Title: LOC103694855 (Globin a1), Rattus norvegicus

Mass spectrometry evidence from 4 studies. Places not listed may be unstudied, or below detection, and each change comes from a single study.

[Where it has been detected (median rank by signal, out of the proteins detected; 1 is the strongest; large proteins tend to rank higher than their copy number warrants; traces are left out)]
  colon: no. 130 of 1800 (1 study)
  skin: no. 110 of 780 (1 study)
  Sertoli cells: no. 2000 of 4400 (1 study)
  spermatids: no. 3000 of 4200 (1 study)

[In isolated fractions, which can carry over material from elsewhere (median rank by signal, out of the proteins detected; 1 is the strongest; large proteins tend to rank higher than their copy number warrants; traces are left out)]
  right ventricle, mitochondria: no. 240 of 2500 (1 study)